**trmD (tRNA (guanine-N(1)-)-methyltransferase) in Staphylococcus aureus [Q2FZ43]**

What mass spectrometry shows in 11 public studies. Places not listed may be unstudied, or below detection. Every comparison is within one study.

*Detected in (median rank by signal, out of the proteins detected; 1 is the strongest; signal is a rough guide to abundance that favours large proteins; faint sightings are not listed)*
cultured cells — #910 of 1500 (9 studies, middle half 870 to 1000)

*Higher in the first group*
monensin-resistant mutant 1 vs susceptible parent strain, in Staphylococcus aureus USA300 JE2 strains grown in Mueller-Hinton broth: 1.4-fold (n=2)
monensin-resistant mutant 2 vs susceptible parent strain, in Staphylococcus aureus USA300 JE2 strains grown in Mueller-Hinton broth: 1.7-fold (n=2)
monensin-resistant mutant 3 vs susceptible parent strain, in Staphylococcus aureus USA300 JE2 strains grown in Mueller-Hinton broth: 1.7-fold (n=2)
monensin-resistant mutant 4 vs susceptible parent strain, in Staphylococcus aureus USA300 JE2 strains grown in Mueller-Hinton broth: 1.8-fold (n=2)

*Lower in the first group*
nanopillar surface NW-850-5 vs smooth titanium control surface, in Staphylococcus aureus Newman cells recovered from titanium discs after 24 h: 1.8-fold (n=3)
A549 cell infection environment vs TSB medium, in ciprofloxacin-resistant Staphylococcus aureus (strain NCTC 8325 background): 1.9-fold (n=3)
A549 cell infection environment vs TSB medium, in ciprofloxacin-sensitive Staphylococcus aureus (strain NCTC 8325 background): 1.7-fold (n=3)
3.13 µM I16 vs DMSO, exponential phase, in Staphylococcus aureus NCTC 8325 cultures in exponential growth phase: 1.8-fold (n=3)
6 µM L15 (5 h) vs DMSO, in Staphylococcus aureus USA300 Lac (JE2) cells: 1.8-fold (n=4)
16 h vs 3 h of growth, in cells of Staphylococcus aureus USA300 LAC grown in TSB: 1.7-fold (n=4)